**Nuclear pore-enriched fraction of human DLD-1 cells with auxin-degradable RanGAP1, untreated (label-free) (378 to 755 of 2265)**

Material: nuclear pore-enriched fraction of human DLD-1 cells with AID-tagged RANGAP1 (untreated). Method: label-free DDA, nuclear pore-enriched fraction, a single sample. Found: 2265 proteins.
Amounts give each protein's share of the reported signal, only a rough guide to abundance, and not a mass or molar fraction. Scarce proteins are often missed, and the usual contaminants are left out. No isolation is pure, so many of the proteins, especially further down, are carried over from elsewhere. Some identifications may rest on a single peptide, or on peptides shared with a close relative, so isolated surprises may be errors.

378. DDX6; 0.035%
379. CMAS; 0.035%
380. PPHLN1; 0.034%
381. PDLIM7; 0.034%
382. TUBB6; 0.034%
383. CRAT; 0.034%
384. EPS8; 0.034%
385. EP400; 0.033%
386. BAZ1A; 0.033%
387. CBX3; 0.033%
388. GGH; 0.033%
389. CLTC; 0.033%
390. MCM3AP; 0.033%
391. MAP2; 0.033%
392. RNF40; 0.033%
393. TRIM25; 0.032%
394. CDH1; 0.032%
395. VIRMA; 0.032%
396. AAAS; 0.032%
397. DARS1; 0.032%
398. FXR1; 0.032%
399. SRRT; 0.032%
400. DPF2; 0.032%
401. HMGA1; 0.031%
402. XRCC5; 0.031%
403. VILL; 0.031%
404. NOL6; 0.031%
405. VDAC1; 0.031%
406. ZMYND8; 0.031%
407. SRSF1; 0.031%
408. SRSF11; 0.03%
409. ZC3H11A; 0.03%
410. PHF6; 0.03%
411. SLTM; 0.03%
412. HSPB1; 0.03%
413. PRKAR2A; 0.03%
414. MYADM; 0.03%
415. ASH2L; 0.03%
416. RBBP5; 0.03%
417. DDX47; 0.029%
418. ARGLU1; 0.029%
419. KIF4A; 0.029%
420. CPSF7; 0.029%
421. MTDH; 0.029%
422. EIF2S2; 0.029%
423. RPA1; 0.029%
424. ZC3HC1; 0.029%
425. GATAD2B; 0.029%
426. EEF2; 0.028%
427. WTAP; 0.028%
428. U2AF2; 0.028%
429. ADAR; 0.028%
430. QARS1; 0.028%
431. SPECC1L; 0.028%
432. CALD1; 0.028%
433. IWS1; 0.028%
434. ARPC2; 0.027%
435. PRP4K; 0.027%
436. ARID2; 0.027%
437. BPTF; 0.027%
438. BRD4; 0.027%
439. TRIM28; 0.027%
440. TAF6; 0.027%
441. DDX39B; 0.026%
442. TOE1; 0.026%
443. CEP170B; 0.026%
444. ERCC3; 0.026%
445. TAF4; 0.026%
446. AIMP1; 0.026%
447. DNTTIP2; 0.026%
448. POLR1G; 0.026%
449. EMG1; 0.026%
450. BAIAP2; 0.026%
451. MED17; 0.026%
452. KIAA1217; 0.026%
453. ZC3H4; 0.025%
454. PHLDB2; 0.025%
455. CCT7; 0.025%
456. TRIOBP; 0.025%
457. NOL10; 0.025%
458. ERC1; 0.024%
459. SRBD1; 0.024%
460. CHD1; 0.024%
461. XRCC6; 0.024%
462. RPLP2; 0.024%
463. SRSF7; 0.023%
464. TASOR; 0.023%
465. ATAD2; 0.023%
466. RAI14; 0.023%
467. NUP50; 0.023%
468. DDX18; 0.023%
469. PCF11; 0.023%
470. CTDSPL2; 0.023%
471. CTNND1; 0.023%
472. IMMT; 0.023%
473. VDAC2; 0.022%
474. CCNK; 0.022%
475. HSPA14; 0.022%
476. EED; 0.022%
477. EPB41; 0.022%
478. PYCR1; 0.022%
479. RSF1; 0.022%
480. CDC42BPA; 0.022%
481. UTP14A; 0.022%
482. LRRC59; 0.022%
483. DIDO1; 0.022%
484. RPS3; 0.022%
485. AHCTF1; 0.022%
486. SH3KBP1; 0.021%
487. ACTBL2; 0.021%
488. CDC40; 0.021%
489. RSL1D1; 0.021%
490. RRP15; 0.021%
491. TRIM2; 0.021%
492. ITGB4; 0.021%
493. RPS2; 0.021%
494. SF1; 0.021%
495. NIPBL; 0.021%
496. KDM1B; 0.021%
497. ZC3H13; 0.021%
498. CCAR1; 0.021%
499. NOL8; 0.021%
500. TMEM43; 0.021%
501. RPS9; 0.021%
502. RCL1; 0.021%
503. PPIG; 0.021%
504. DLG1; 0.021%
505. RBM33; 0.021%
506. DAZAP1; 0.02%
507. U2SURP; 0.02%
508. TMOD3; 0.02%
509. UTP18; 0.02%
510. MTA1; 0.02%
511. MFAP1; 0.02%
512. POLR1B; 0.02%
513. RARS1; 0.02%
514. AKAP2; 0.02%
515. KDM2A; 0.02%
516. CACYBP; 0.02%
517. EXOSC3; 0.02%
518. TOX4; 0.02%
519. EIF4A3; 0.019%
520. NFIA; 0.019%
521. SUZ12; 0.019%
522. CCT4; 0.019%
523. CIT; 0.019%
524. TRA2B; 0.019%
525. RBPJ; 0.019%
526. CSTF3; 0.019%
527. CHD2; 0.019%
528. SNRPA1; 0.019%
529. CTR9; 0.019%
530. TOP2B; 0.019%
531. ATRX; 0.019%
532. SNRPC; 0.019%
533. CSRP2; 0.019%
534. SMARCA2; 0.019%
535. KRI1; 0.019%
536. SIN3A; 0.018%
537. WDR89; 0.018%
538. CBX8; 0.018%
539. GTF3C5; 0.018%
540. HSPA9; 0.018%
541. HIRA; 0.018%
542. ZC3H15; 0.018%
543. SF3A3; 0.018%
544. KIF23; 0.018%
545. XPC; 0.018%
546. DENR; 0.018%
547. HNRNPM; 0.018%
548. DRG1; 0.018%
549. FLII; 0.018%
550. RFC2; 0.018%
551. PIN4; 0.017%
552. BAZ1B; 0.017%
553. LUC7L3; 0.017%
554. PALLD; 0.017%
555. IMPDH2; 0.017%
556. XRN2; 0.017%
557. MYO6; 0.017%
558. LYAR; 0.017%
559. EXOSC9; 0.017%
560. AP2B1; 0.017%
561. AP2A2; 0.017%
562. TWF1; 0.017%
563. PRPF38A; 0.017%
564. CTNNA1; 0.017%
565. CHERP; 0.017%
566. RPN1; 0.017%
567. RPL3; 0.017%
568. GLUD1; 0.016%
569. ZNF185; 0.016%
570. KAT7; 0.016%
571. KIFC1; 0.016%
572. ARPC5; 0.016%
573. MDC1; 0.016%
574. WBP11; 0.016%
575. MYH14; 0.016%
576. PICALM; 0.016%
577. ZNF592; 0.016%
578. MED4; 0.016%
579. SNRPD3; 0.016%
580. ZC3HAV1; 0.016%
581. RBM15B; 0.016%
582. RAN; 0.016%
583. TRRAP; 0.016%
584. VRK2; 0.016%
585. UBP1; 0.016%
586. ATXN2; 0.016%
587. AIFM1; 0.016%
588. SETD1A; 0.015%
589. MARK2; 0.015%
590. CTNNB1; 0.015%
591. PHC3; 0.015%
592. RPS14; 0.015%
593. ERCC2; 0.015%
594. SEPTIN6; 0.015%
595. EDF1; 0.015%
596. THYN1; 0.015%
597. BRD8; 0.015%
598. FAM98A; 0.015%
599. NCOA5; 0.015%
600. MED16; 0.015%
601. EXOSC1; 0.015%
602. EXOSC7; 0.015%
603. FOCAD; 0.015%
604. RPS4X; 0.015%
605. STT3B; 0.015%
606. NUFIP2; 0.015%
607. PRPF3; 0.015%
608. DMAP1; 0.015%
609. HSP90B1; 0.015%
610. API5; 0.015%
611. WAC; 0.015%
612. NKRF; 0.015%
613. PPP1CB; 0.015%
614. PHIP; 0.015%
615. NSMCE2; 0.015%
616. PAF1; 0.014%
617. NLE1; 0.014%
618. CD2BP2; 0.014%
619. MED13; 0.014%
620. SORBS2; 0.014%
621. UTP25; 0.014%
622. ABI1; 0.014%
623. CC2D1A; 0.014%
624. KIF21A; 0.014%
625. RBM8A; 0.014%
626. TCF20; 0.014%
627. RFC4; 0.014%
628. GTF3C3; 0.014%
629. NFIB; 0.014%
630. NDC1; 0.014%
631. POP1; 0.014%
632. CHD8; 0.014%
633. PLCB3; 0.014%
634. TRMT1L; 0.014%
635. NOC2L; 0.014%
636. ZHX1; 0.014%
637. MIOS; 0.014%
638. MOGS; 0.014%
639. CDC27; 0.014%
640. EPB41L2; 0.013%
641. FRG1; 0.013%
642. RPL6; 0.013%
643. MARS1; 0.013%
644. SMARCD1; 0.013%
645. MYO18A; 0.013%
646. RSBN1; 0.013%
647. TMA16; 0.013%
648. SORBS1; 0.013%
649. EIF2S1; 0.013%
650. DNAJC2; 0.013%
651. CPSF4; 0.013%
652. MCRS1; 0.013%
653. ACAA1; 0.013%
654. MED15; 0.013%
655. ITGA6; 0.013%
656. RPLP1; 0.013%
657. SUV39H2; 0.013%
658. CBX1; 0.013%
659. ANAPC1; 0.013%
660. EXOSC8; 0.013%
661. CD59; 0.013%
662. CSTF2T; 0.013%
663. COIL; 0.012%
664. GPRC5A; 0.012%
665. KPNB1; 0.012%
666. DYRK1A; 0.012%
667. KARS1; 0.012%
668. CWC15; 0.012%
669. STAG2; 0.012%
670. TGFBI; 0.012%
671. RPS20; 0.012%
672. RPL10A; 0.012%
673. YARS2; 0.012%
674. NEBL; 0.012%
675. SUMO1; 0.012%
676. MPG; 0.012%
677. MUC5AC; 0.012%
678. ATXN2L; 0.012%
679. NFRKB; 0.012%
680. SH3D19; 0.012%
681. PRRC2C; 0.012%
682. FAM169A; 0.012%
683. MTUS1; 0.012%
684. ANXA2; 0.012%
685. KIF5B; 0.012%
686. GRWD1; 0.012%
687. GAR1; 0.012%
688. POLR1C; 0.012%
689. CAST; 0.012%
690. FLOT2; 0.012%
691. CAPZA2; 0.012%
692. SUN1; 0.012%
693. NSD2; 0.012%
694. ACAA2; 0.012%
695. PWP1; 0.012%
696. MTA3; 0.012%
697. ZNF687; 0.011%
698. CSTF2; 0.011%
699. BRD3; 0.011%
700. CBX2; 0.011%
701. LRRC47; 0.011%
702. DHX57; 0.011%
703. YTHDF2; 0.011%
704. SH3BGRL2; 0.011%
705. VCP; 0.011%
706. CUSTOS; 0.011%
707. DNAJA2; 0.011%
708. PNPT1; 0.011%
709. FAM120A; 0.011%
710. LGALS3; 0.011%
711. MIDEAS; 0.011%
712. CDK12; 0.011%
713. NMT1; 0.011%
714. DDOST; 0.011%
715. SKIC8; 0.011%
716. PDLIM2; 0.011%
717. RBM28; 0.011%
718. RBM27; 0.011%
719. TNC; 0.011%
720. HSP90AA1; 0.011%
721. LUC7L2; 0.011%
722. EZH2; 0.011%
723. WIZ; 0.011%
724. SNRPA; 0.011%
725. DIP2B; 0.011%
726. SMC4; 0.011%
727. SRSF6; 0.011%
728. SREK1; 0.011%
729. EIF2S3; 0.011%
730. EXOSC4; 0.011%
731. FAM83D; 0.011%
732. MACROH2A1; 0.011%
733. RRP1B; 0.011%
734. SMARCD2; 0.011%
735. RYBP; 0.011%
736. HSPE1; 0.011%
737. EXOSC2; 0.011%
738. EHMT1; 0.01%
739. EIF2AK2; 0.01%
740. VPS72; 0.01%
741. CRYBG2; 0.01%
742. RPS8; 0.01%
743. PLEKHA6; 0.01%
744. SARG; 0.01%
745. PPIH; 0.01%
746. TENT4B; 0.01%
747. RUNX2; 0.01%
748. AFF4; 0.01%
749. DNAJA1; 0.01%
750. AP2A1; 0.01%
751. BMI1; 0.01%
752. RBM22; 0.01%
753. BOD1L1; 0.0099%
754. TNS3; 0.0099%
755. AQR; 0.0099%